**Mus musculus Eif5 – Eukaryotic translation initiation factor 5 (entries 1 to 219 of 439)**

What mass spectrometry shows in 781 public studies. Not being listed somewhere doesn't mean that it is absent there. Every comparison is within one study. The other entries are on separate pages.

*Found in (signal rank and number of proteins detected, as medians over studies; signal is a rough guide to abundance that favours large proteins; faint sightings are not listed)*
* pancreatic cancer organoids: rank 180 of 5100 (1 study)
* reticulocytes: rank 130 of 2000 (1 study)
* mini-oocytes: rank 230 of 6000 (1 study)
* E0771 cells: rank 230 of 6000 (1 study)
* lung fibroblasts: rank 330 of 7100 (1 study)
* lung adenocarcinoma cells: rank 300 of 5500 (1 study)
* pancreas: rank 390 of 7000 (3 studies, 370 to 440)
* embryo head: rank 400 of 7400 (1 study)
* activated splenocytes: rank 350 of 5000 (1 study)
* lymph node T cells: rank 420 of 7000 (1 study)
* blood progenitor cells: rank 460 of 8300 (1 study)
* spermatocytes: rank 430 of 7000 (1 study)
* lens: rank 290 of 3100 (2 studies, 210 to 370)
* B16 cells: rank 400 of 5600 (1 study)
* Paneth cells: rank 400 of 4600 (1 study)
* LLC cells: rank 440 of 5500 (1 study)
* Paneth cells (Mus musculus with Salmonella enterica): rank 400 of 4600 (1 study)
* BV-2 cells: rank 470 of 6000 (5 studies, 220 to 750)
* somites: rank 530 of 7500 (1 study)
* full-grown oocytes: rank 350 of 3200 (2 studies, 340 to 370)
* posterior presomitic mesoderm: rank 540 of 7400 (1 study)
* intestine: rank 560 of 7600 (3 studies, 530 to 1200)
* N9 microglia: rank 510 of 6300 (1 study)
* hepatoma cells: rank 600 of 8600 (1 study)
* CLU177 cells: rank 420 of 4100 (1 study)
* BMA3.1A7 cells: rank 490 of 5500 (1 study)
* anterior presomitic mesoderm: rank 570 of 7500 (1 study)
* Th2 cells: rank 560 of 7200 (2 studies, 230 to 890)
* small cell lung cancer cells: rank 500 of 5700 (1 study)
* MH22a cells: rank 530 of 6300 (1 study)
* ML-1 cells: rank 580 of 7000 (1 study)
* late 2-cell embryo: rank 540 of 5200 (2 studies, 490 to 600)
* neocortex: rank 540 of 5100 (1 study)
* spermatogonia: rank 600 of 5900 (2 studies, 450 to 740)
* midbrain: rank 560 of 5100 (1 study)
* B16-F10 cells: rank 680 of 7400 (1 study)
* blastocyst: rank 510 of 4200 (5 studies, 320 to 720)
* lens fiber cells: rank 380 of 2300 (1 study)
* pluripotent stem cells: rank 680 of 7000 (1 study)
* CD8+ T cells: rank 650 of 6500 (15 studies, middle half 570 to 830)
* late 1-cell embryo: rank 590 of 5200 (2 studies, 540 to 640)
* activated B cells: rank 720 of 7800 (2 studies, 720 to 730)
* MII oocytes: rank 510 of 3800 (4 studies, 440 to 590)
* thalamus: rank 790 of 8800 (1 study)
* LM3 cells: rank 650 of 5800 (1 study)
* submandibular gland: rank 540 of 3900 (1 study)
* neuroblastoma tumor: rank 780 of 8200 (2 studies, 710 to 850)
* skin fibroblasts: rank 640 of 5400 (1 study)
* tenocytes: rank 690 of 6200 (1 study)
* gonadal adipose tissue: rank 710 of 6400 (1 study)
* femur: rank 700 of 6200 (1 study)
* testis: rank 700 of 5900 (7 studies, 610 to 1200)
* spleen T cells: rank 530 of 3300 (1 study)
* head: rank 690 of 5800 (1 study)
* CT26 cells: rank 430 of 2100 (1 study)
* round spermatids: rank 730 of 6100 (2 studies, 690 to 760)
* pelvis: rank 730 of 6100 (1 study)
* large intestine: rank 800 of 7300 (1 study)
* pancreatic cancer cells: rank 790 of 7100 (1 study)
* bone marrow: rank 630 of 4400 (4 studies, 480 to 1400)
* embryo: rank 690 of 5400 (2 studies, 530 to 850)
* lacrimal gland: rank 360 of 1500 (1 study)
* CGR8 cells: rank 730 of 6000 (1 study)
* mIMCD-3 cells: rank 680 of 5100 (2 studies, 650 to 710)
* neural stem cells: rank 610 of 4000 (3 studies, 530 to 850)
* forearm bone: rank 780 of 6400 (1 study)
* cytotoxic T cells: rank 790 of 6600 (5 studies, 530 to 910)
* spleen: rank 780 of 6300 (12 studies, middle half 630 to 910)
* iKras PDAC cells: rank 700 of 5100 (1 study)
* thymus: rank 870 of 7800 (3 studies, 750 to 1100)
* MutuDC cells: rank 790 of 6400 (1 study)
* cancer-associated fibroblasts: rank 740 of 5500 (1 study)
* embryonic cerebral cortex: rank 790 of 6200 (2 studies, 760 to 830)
* lineage-negative bone marrow cells: rank 640 of 4000 (1 study)
* embryonic stem cells: rank 710 of 4900 (26 studies, middle half 500 to 800)
* peripheral nerve: rank 560 of 2900 (1 study)
* neural progenitor cells: rank 710 of 4600 (2 studies, 620 to 800)
* primary hepatocytes: rank 740 of 4900 (2 studies, 700 to 770)
* NIH-3T3 cells: rank 700 of 4300 (9 studies, middle half 650 to 710)
* marginal zone B cells: rank 750 of 4900 (1 study)
* splenic marginal zone B cells: rank 750 of 4900 (1 study)
* germinal vesicle oocytes: rank 670 of 3800 (2 studies, 550 to 790)
* fetal liver HSPCs: rank 670 of 3800 (1 study)
* diaphragm: rank 860 of 6100 (1 study)
* preCFU-E bone marrow progenitors: rank 730 of 4400 (1 study)
* natural killer cells: rank 740 of 4600 (2 studies, 650 to 830)
* Hoxb8 progenitor cells: rank 760 of 4800 (1 study)
* hippocampal neurons: rank 940 of 7300 (2 studies, 920 to 970)
* T-cell blasts: rank 720 of 4100 (1 study)
* sublingual gland: rank 700 of 3900 (1 study)
* retinal progenitor cells: rank 770 of 4700 (1 study)
* leukemia stem cells: rank 880 of 6100 (2 studies, 780 to 980)
* Ba/F3 cells: rank 790 of 4900 (3 studies, 750 to 980)
* glomeruli: rank 1100 of 9700 (1 study)
* CD4+ T cells: rank 890 of 6100 (9 studies, middle half 790 to 990)
* immortalized bone marrow-derived macrophages: rank 770 of 4400 (5 studies, 700 to 830)
* gastruloids: rank 820 of 5000 (1 study)
* 8-cell embryo: rank 510 of 1900 (4 studies, 410 to 740)
* morula: rank 570 of 2400 (4 studies, 410 to 650)
* kidney medullary cells: rank 760 of 4200 (1 study)
* KPK cells: rank 710 of 3700 (1 study)
* naive CD8+ T cells: rank 810 of 4700 (2 studies, 640 to 980)
* colon epithelial cells: rank 820 of 4700 (5 studies, 440 to 1700)
* cortical neurons (Mus musculus with West Nile virus): rank 840 of 4800 (1 study)
* oocytes and preimplantation embryos: rank 620 of 2600 (1 study)
* NSC-34 cells: rank 970 of 6300 (1 study)
* blood myeloid cells: rank 950 of 6000 (1 study)
* embryonic fibroblasts: rank 860 of 4800 (26 studies, middle half 750 to 950)
* T cells: rank 880 of 5100 (4 studies, 770 to 1000)
* preMegE bone marrow progenitors: rank 800 of 4200 (1 study)
* paw skin: rank 1000 of 6900 (2 studies, 920 to 1200)
* RAW264.7 cells: rank 880 of 4900 (5 studies, 620 to 1100)
* spinal cord neural stem cells: rank 930 of 5400 (1 study)
* GT1-7 cells: rank 780 of 3700 (1 study)
* hepatocytes: rank 930 of 5300 (4 studies, 440 to 1700)
* muscle: rank 760 of 3500 (2 studies, 750 to 770)
* C2C12 cells: rank 1000 of 6100 (2 studies, 820 to 1200)
* AML12 cells: rank 830 of 4100 (3 studies, 460 to 900)
* naive CD4+ T cells: rank 770 of 3500 (4 studies, 750 to 890)
* oocytes: rank 590 of 2000 (8 studies, middle half 330 to 830)
* immortalized macrophages: rank 770 of 3400 (2 studies, 680 to 870)
* dorsal root ganglion: rank 1200 of 7900 (3 studies, 940 to 1700)
* B cells: rank 1000 of 6000 (3 studies, 670 to 1100)
* ovary: rank 1100 of 6900 (2 studies, 1000 to 1200)
* cortical astrocytes: rank 830 of 3900 (2 studies, 650 to 1000)
* gastric epithelial cells: rank 880 of 4400 (1 study)
* spleen B cells: rank 1000 of 5900 (2 studies, 850 to 1200)
* cortical neurons: rank 990 of 5500 (7 studies, 590 to 1300)
* MPC3 cells: rank 680 of 2500 (1 study)
* NCU10K cells: rank 810 of 3600 (1 study)
* tail tendon: rank 650 of 2300 (1 study)
* fibroblasts: rank 1100 of 6400 (2 studies, 770 to 1400)
* forebrain excitatory neurons: rank 930 of 4700 (1 study)
* jejunum: rank 930 of 4500 (4 studies, 670 to 3600)
* J774A.1 cells: rank 1100 of 5900 (1 study)
* cardiac endothelial cells: rank 640 of 2100 (1 study)
* IMG microglial cells: rank 1200 of 7700 (2 studies, 970 to 1500)
* pericytes: rank 1000 of 5000 (1 study)
* pancreatic epithelial cells: rank 1000 of 5400 (1 study)
* bEnd.3 cells: rank 1000 of 5300 (2 studies, 900 to 1200)
* cardiac outflow tract: rank 1100 of 6200 (1 study)
* bone marrow neutrophils: rank 870 of 3700 (4 studies, 590 to 1300)
* pancreatic islets: rank 1100 of 5700 (6 studies, 580 to 1900)
* sciatic nerve: rank 1000 of 5500 (6 studies, 560 to 1300)
* 4-cell embryo: rank 590 of 1700 (4 studies, 460 to 720)
* small intestine: rank 1100 of 6000 (2 studies, 420 to 1800)
* AML cells: rank 1100 of 5600 (1 study)
* lung tumor: rank 1000 of 5000 (2 studies, 900 to 1100)
* activated T cells: rank 690 of 2300 (1 study)
* primary myoblasts: rank 1000 of 5000 (2 studies, 700 to 1400)
* bone marrow monocytes: rank 940 of 4100 (1 study)
* lung: rank 1100 of 5700 (19 studies, middle half 910 to 1700)
* liver: rank 1000 of 4800 (89 studies, middle half 820 to 1300)
* 1-cell embryo: rank 660 of 2000 (2 studies, 490 to 830)
* spinal cord stem cell cultures: rank 1000 of 4900 (1 study)
* Hoxb8-derived neutrophils: rank 930 of 3900 (1 study)
* granulosa cells: rank 850 of 3200 (1 study)
* podocytes: rank 1100 of 5500 (2 studies, 510 to 1700)
* left atrium: rank 1100 of 5300 (2 studies, 1000 to 1200)
* MIN6 cells: rank 1100 of 5600 (2 studies, 410 to 1900)
* preosteoclasts: rank 1100 of 5600 (1 study)
* inhibitory forebrain neurons: rank 930 of 3800 (1 study)
* heart left ventricle: rank 990 of 4200 (5 studies, 880 to 1600)
* macrophages: rank 1100 of 5500 (2 studies, 1000 to 1300)
* 2-cell embryo: rank 660 of 1800 (2 studies, 520 to 800)
* bone marrow-derived macrophages: rank 1100 of 5600 (10 studies, middle half 900 to 1300)
* type II pneumocytes: rank 620 of 1600 (1 study)
* spinal cord macrophages: rank 1400 of 8400 (1 study)
* LSK hematopoietic stem and progenitor cells: rank 610 of 1500 (1 study)
* right atrium: rank 1200 of 5500 (2 studies, 1100 to 1200)
* muscle satellite cells: rank 810 of 2700 (1 study)
* Neuro-2a cells: rank 1300 of 6900 (3 studies, 910 to 1300)
* Hepa 1-6 cells: rank 1200 of 6100 (2 studies, 760 to 1700)
* renal proximal tubule cells: rank 720 of 2000 (1 study)
* lung tumor-derived cells: rank 680 of 1800 (1 study)
* cortico-hippocampal neurons: rank 980 of 3800 (1 study)
* splenic CD4+ T cells: rank 660 of 1700 (1 study)
* KP-1 cells: rank 970 of 3600 (1 study)
* pre-B cells: rank 880 of 3000 (2 studies, 400 to 1400)
* Hoxb8-derived macrophages: rank 1200 of 5100 (2 studies, 1100 to 1200)
* cortical projection neurons: rank 620 of 1400 (1 study)
* prefrontal cortex: rank 1200 of 5600 (4 studies, 980 to 1500)
* MEF cells: rank 1200 of 5100 (1 study)
* intestinal organoids: rank 1100 of 4600 (3 studies, 530 to 1300)
* calvarial osteoblasts: rank 1200 of 4800 (1 study)
* hypothalamus: rank 1300 of 6000 (7 studies, 880 to 4000)
* mast cells: rank 1400 of 6600 (1 study)
* primary neurons: rank 1600 of 9200 (1 study)
* distal colon: rank 1300 of 6000 (1 study)
* hematopoietic stem cells: rank 1200 of 5100 (2 studies, 830 to 1600)
* bone marrow pro/pre-B cells: rank 1100 of 4200 (1 study)
* alveolar type 2 cells: rank 1100 of 3700 (1 study)
* peritoneal exudate cells: rank 1200 of 4700 (1 study)
* brain: rank 1300 of 5000 (44 studies, middle half 1000 to 1600)
* brown adipose tissue: rank 1200 of 4500 (10 studies, middle half 930 to 1300)
* stomach: rank 1600 of 7700 (3 studies, 950 to 1600)
* blood plasma: rank 780 of 1900 (2 studies, 670 to 900)
* Renca cells: rank 540 of 920 (1 study)
* induced regulatory T cells: rank 1100 of 3800 (1 study)
* muscle stem cells: rank 1400 of 5900 (2 studies, 980 to 1800)
* colon epithelium (Mus musculus with Citrobacter rodentium): rank 1400 of 6300 (1 study)
* adipose tissue: rank 1500 of 6500 (1 study)
* hematopoietic progenitor cells: rank 1500 of 6600 (1 study)
* blood basophils: rank 1100 of 3700 (1 study)
* glomerulus: rank 1300 of 5100 (4 studies, 1100 to 1900)
* ileum: rank 1100 of 3800 (2 studies, 1000 to 1300)
* cerebral cortex: rank 1300 of 4800 (14 studies, middle half 1100 to 1400)
* mammary tumor cells: rank 970 of 2800 (2 studies, 420 to 1500)
* bone marrow-derived dendritic cells: rank 1000 of 2900 (2 studies, 990 to 1000)
* TtT/GF cells: rank 820 of 2000 (1 study)
* kidney glomerulus: rank 1800 of 8800 (1 study)
* cerebellum: rank 1400 of 5500 (9 studies, middle half 1200 to 1600)
* reprogrammed hepatocytes: rank 1200 of 3800 (1 study)
* colon: rank 1100 of 3300 (12 studies, middle half 920 to 1200)
* liver sinusoidal endothelial cells: rank 1500 of 6500 (1 study)
* visceral adipose tissue: rank 1500 of 6300 (2 studies, 1200 to 1800)
* peritoneal macrophages: rank 1600 of 6800 (1 study)
* skeletal muscle: rank 1100 of 3500 (14 studies, middle half 790 to 1500)
* calvaria: rank 1300 of 4600 (1 study)